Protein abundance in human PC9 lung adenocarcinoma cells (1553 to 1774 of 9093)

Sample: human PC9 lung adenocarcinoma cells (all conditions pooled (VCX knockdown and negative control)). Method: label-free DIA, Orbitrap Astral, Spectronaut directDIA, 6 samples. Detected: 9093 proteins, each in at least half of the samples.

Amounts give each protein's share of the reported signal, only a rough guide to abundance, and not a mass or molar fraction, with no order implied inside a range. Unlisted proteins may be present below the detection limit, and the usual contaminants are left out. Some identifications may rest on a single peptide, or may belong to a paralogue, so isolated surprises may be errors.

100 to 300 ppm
apoptosis-associated speck-like protein containing a CARD isoform a (10835256); ATP-binding cassette sub-family F member 2 isoform b (10947137); uncharacterized protein KIAA1522 isoform 1 (112734870); beta-centractin (11342680); CD109 antigen isoform 1 precursor (115529484); coatomer subunit gamma-1 (11559929); protein transport protein Sec31A isoform 1 (116256338); mannose-P-dolichol utilization defect 1 protein (116517313); lactoylglutathione lyase (118402586); nesprin-2 isoform 1 (118918403).
ubiquitin carboxyl-terminal hydrolase 10 isoform 2 (119220605); calcium homeostasis endoplasmic reticulum protein (119226260); DNL-type zinc finger protein (124249392); DDRGK domain-containing protein 1 precursor (13027602); 39S ribosomal protein L34, mitochondrial (13027606); polypeptide N-acetylgalactosaminyltransferase 1 (13124891); apolipoprotein O precursor (13129148); N-alpha-acetyltransferase 50 (13376735); acylpyruvase FAHD1, mitochondrial isoform 2 (13654274); putative deoxyribonuclease TATDN1 isoform a (14042943).
vesicle-associated membrane protein 8 (14043026); THO complex subunit 3 (14150171); tubulin beta-6 chain (14210536); zinc phosphodiesterase ELAC protein 2 isoform 1 (145553959); proteasome inhibitor PI31 subunit (145611430); DNA-directed RNA polymerases I, II, and III subunit RPABC1 (14589951); nucleolar protein 16 isoform 3 (148747209); plexin-B2 precursor (149363636); ubiquitin carboxyl-terminal hydrolase 7 (150378533); mitochondrial fission 1 protein (151108473).
E3 ubiquitin-protein ligase UBR5 (15147337); SPATS2-like protein isoform a (154426310); erlin-1 (154800489); RNA 3'-terminal phosphate cyclase-like protein (157426877); nucleolar complex protein 2 homolog (157694511); ethylmalonyl-CoA decarboxylase isoform 1 (157694516); gem-associated protein 5 isoform 1 (157739942); inactive tyrosine-protein kinase 7 isoform a precursor (15826840); 28S ribosomal protein S10, mitochondrial (16554607); 28S ribosomal protein S6, mitochondrial (16554616).
WD repeat-containing protein 5 (16554629); retinol dehydrogenase 11 isoform 1 precursor (166795268); 3-ketoacyl-CoA thiolase, mitochondrial (167614485); 28S ribosomal protein S35, mitochondrial isoform 1 precursor (16950603); 39S ribosomal protein L38, mitochondrial (169636418); epithelial splicing regulatory protein 1 isoform 2 (170763525); syntaxin-7 (170932494); BRCA2 and CDKN1A-interacting protein isoform BCCIPbeta (17402871); exosome complex component MTR3 (17402904); prostaglandin G/H synthase 1 isoform 1 precursor (18104967).
cytochrome c oxidase subunit 7A-related protein, mitochondrial (18105037); WD repeat and FYVE domain-containing protein 1 (18482373); 28S ribosomal protein S31, mitochondrial (186928854); tripeptidyl-peptidase 2 (186972143); synaptosomal-associated protein 23 isoform SNAP23A (18765729); RNA-binding protein 28 isoform 1 (187960109); beta-hexosaminidase subunit alpha preproprotein (189181666); protein jagunal homolog 1 (190014601); sulfatase-modifying factor 2 isoform b precursor (194248088); endoplasmic reticulum aminopeptidase 2 (194306629).
pyruvate dehydrogenase phosphatase regulatory subunit, mitochondrial precursor (194306651); sperm-specific antigen 2 isoform 1 (194363771); calumenin isoform b precursor (194578885); bromodomain-containing protein 4 isoform long (19718731); mitochondrial import receptor subunit TOM6 homolog (197927201); anaphase-promoting complex subunit 5 isoform a (20127553); poliovirus receptor isoform alpha precursor (209413726); probable ATP-dependent RNA helicase DDX41 (21071032); malignant T-cell-amplified sequence 1 isoform 2 (212276121); 39S ribosomal protein L2, mitochondrial (21265070).
WD repeat-containing protein 36 (21281677); U3 small nucleolar RNA-associated protein 14 homolog A isoform 1 (21361348); nucleolar protein 11 (21361468); lon protease homolog, mitochondrial isoform 1 precursor (21396489); prefoldin subunit 1 (21536449); GRIP and coiled-coil domain-containing protein 1 (22208850); 39S ribosomal protein L23, mitochondrial (223468571); protein eyes shut homolog isoform 1 (224451128); platelet-activating factor acetylhydrolase IB subunit gamma (225543099); prostaglandin reductase 1 isoform 2 (226056130).
actin-related protein 2/3 complex subunit 1A isoform 1 (22907052); glutamate-rich WD repeat-containing protein 1 (237820620); UDP-glucose:glycoprotein glucosyltransferase 2 precursor (238859593); cap-specific mRNA (nucleoside-2'-O-)-methyltransferase 1 (24307983); dnaJ homolog subfamily C member 10 isoform 1 precursor (24308127); nicastrin precursor (24638433); NADH dehydrogenase subunit 6 (251831118); cytochrome b (251831119); 7-dehydrocholesterol reductase (255308875); apoptotic chromatin condensation inducer in the nucleus isoform 2 (259906018).
dnaJ homolog subfamily C member 7 isoform 1 (262206280); NADH dehydrogenase [ubiquinone] 1 beta subcomplex subunit 4 isoform 2 (270288780); AP-2 complex subunit alpha-2 isoform 2 (27477041); zinc finger CCCH-type antiviral protein 1 isoform 1 (27477136); translational activator of cytochrome c oxidase 1 (27545315); chromodomain-helicase-DNA-binding protein 8 isoform 1 (282165704); protein kish-A precursor (28372533); proteasomal ubiquitin receptor ADRM1 precursor (28373194); ribosome maturation protein SBDS (28416940); fermitin family homolog 3 short form (28626504).
Golgi membrane protein 1 (29550850); splicing factor 1 isoform 6 (295842330); ATP5J2-PTCD1 fusion protein (311893396); ubiquitin carboxyl-terminal hydrolase isozyme L5 isoform 2 (312922359); heat shock 70 kDa protein 4L (31541941); ATP-dependent RNA helicase SUPV3L1, mitochondrial precursor (31543667); 39S ribosomal protein L21, mitochondrial isoform d (31652226); uridine phosphorylase 1 (31742508); SYNJ2BP-COX16 protein isoform 1 (321400118); brain-specific angiogenesis inhibitor 1-associated protein 2-like protein 1 (32171238).
ankyrin-3 isoform 3 (325053666); occludin isoform a (327478414); up-regulated during skeletal muscle growth protein 5 (330340389); transmembrane emp24 domain-containing protein 4 precursor (33457308); sec1 family domain-containing protein 1 isoform a (33469966); nuclear pore complex protein Nup214 (33946327); ras-related protein Ral-A precursor (33946329); calcium-independent phospholipase A2-gamma isoform 1 (365192575); monofunctional C1-tetrahydrofolate synthase, mitochondrial isoform 2 precursor (36796743); RNA polymerase II-associated factor 1 homolog isoform 2 (378744165).
DNA polymerase delta catalytic subunit (379030588); NADH dehydrogenase [ubiquinone] 1 beta subcomplex subunit 3 (380036038); syndecan-4 precursor (38201675); ras-related protein Rap-2b (38201690); endoplasmic reticulum-Golgi intermediate compartment protein 3 isoform a (38327615); CD63 antigen isoform C (383872467); ATP-citrate synthase isoform 1 (38569421); pentatricopeptide repeat domain-containing protein 3, mitochondrial precursor (38683855); intron-binding protein aquarius (38788372); kinesin-like protein KIF18B isoform 2 (387942371).
mediator of RNA polymerase II transcription subunit 24 isoform 2 (392583926); pre-rRNA-processing protein TSR1 homolog (39780588); polynucleotide 5'-hydroxyl-kinase NOL9 (40217805); long-chain fatty acid transport protein 4 (40807357); peptidyl-prolyl cis-trans isomerase A-like (410171613); presequence protease, mitochondrial isoform 2 precursor (41352061); fatty acid synthase (41872631); lysophospholipid acyltransferase 5 (42542394); DNA-directed RNA polymerases I and III subunit RPAC1 (42560246); stathmin isoform a (44890052).
flavin reductase (NADPH) (4502419); claudin-4 (4502877); cleft lip and palate transmembrane protein 1 (4502897); ribosomal RNA processing protein 1 homolog A (4503247); protein Dr1 (4503381); prothrombin preproprotein (4503635); protein flightless-1 homolog isoform 1 (4503743); granulins precursor (4504151); histone acetyltransferase type B catalytic subunit (4504341); general vesicular transport factor p115 (4505541).
phosphatidylethanolamine-binding protein 1 preproprotein (4505621); transmembrane protein 11, mitochondrial (4505901); proteasome subunit beta type-5 isoform 1 (4506201); RNA-binding motif, single-stranded-interacting protein 1 isoform c (4506447); replication protein A 32 kDa subunit (4506585); 60S ribosomal protein L26 (4506621); 40S ribosomal protein S29 isoform 1 (4506717); superoxide dismutase (4507149); transcription elongation factor SPT4 (4507311); transforming growth factor-beta-induced protein ig-h3 precursor (4507467).
ubiquitin-conjugating enzyme E2 D2 isoform 1 (4507775); vasodilator-stimulated phosphoprotein (4507869); phosphoinositide 3-kinase adapter protein 1 (45505139); acetyl-CoA acetyltransferase, mitochondrial precursor (4557237); amine oxidase [flavin-containing] A isoform 1 (4557735); rho GTPase-activating protein 1 (4757766); BAG family molecular chaperone regulator 2 (4757834); calponin-2 isoform a (4758018); mitochondrial import inner membrane translocase subunit Tim8 A isoform 1 (4758152); isocitrate dehydrogenase (4758582).
NADH dehydrogenase [ubiquinone] 1 alpha subcomplex subunit 10, mitochondrial precursor (4758768); peroxisomal membrane protein PEX14 (4758896); myeloid leukemia factor 2 (4885487); nuclear receptor subfamily 0 group B member 1 (5016090); exosome component 10 isoform 1 (50301240); lysosome membrane protein 2 isoform 1 precursor (5031631); flotillin-1 (5031699); survival of motor neuron-related-splicing factor 30 (5032113); syntaxin-6 (5032131); NFU1 iron-sulfur cluster scaffold homolog, mitochondrial isoform 2 (50593021).
bystin (51173724); NADH dehydrogenase [ubiquinone] 1 alpha subcomplex subunit 6 (51317370); nicalin precursor (51873031); luc7-like protein 3 (52426743); 26S proteasome non-ATPase regulatory subunit 4 (5292161); double-strand-break repair protein rad21 homolog (5453994); syndecan-1 precursor (55749480); CDGSH iron-sulfur domain-containing protein 2 (56605994); ferritin heavy chain (56682959); cytoskeleton-associated protein 5 isoform a (57164942).
cullin-4A isoform 1 (57165424); synaptobrevin homolog YKT6 (5730120); WD repeat-containing protein 3 (5803221); RNA-binding protein Nova-2 (5902724); translocation protein SEC63 homolog (6005872); ferrochelatase, mitochondrial isoform b precursor (60499021); E3 ubiquitin-protein ligase HUWE1 (61676188); SAFB-like transcription modulator isoform b (62244004); tropomyosin alpha-1 chain isoform 4 (63252900); multidrug resistance-associated protein 5 isoform 1 (66529005).
heparan sulfate 2-O-sulfotransferase 1 isoform 1 (6912420); neuroplastin isoform b precursor (6912646); double-stranded RNA-specific adenosine deaminase isoform a (70166852); alcohol dehydrogenase class-3 (71565154); AP-1 complex subunit gamma-1 isoform b (71772942); NADH dehydrogenase [ubiquinone] 1 alpha subcomplex assembly factor 4 (7661786); dynein light chain roadblock-type 1 (7661822); scaffold attachment factor B2 (7661936); phosphatidylserine synthase 1 (7662647); 60S ribosome subunit biogenesis protein NIP7 homolog isoform 1 (7705437).
tRNA methyltransferase 112 homolog (7705477); ER membrane protein complex subunit 4 (7705997); dehydrogenase/reductase SDR family member 7 precursor (7706318); U6 snRNA-associated Sm-like protein LSm7 (7706423); eukaryotic initiation factor 4A-II (83700235); mitochondrial antiviral-signaling protein isoform 1 (83776598); SH3 domain-binding protein 1 (85815829); 28S ribosomal protein S18a, mitochondrial isoform 1 precursor (8922511); succinate dehydrogenase assembly factor 2, mitochondrial (8923450); protein CDV3 homolog isoform b (8923710).
ER membrane protein complex subunit 3 (8923857); diablo homolog, mitochondrial isoform 1 precursor (9845297).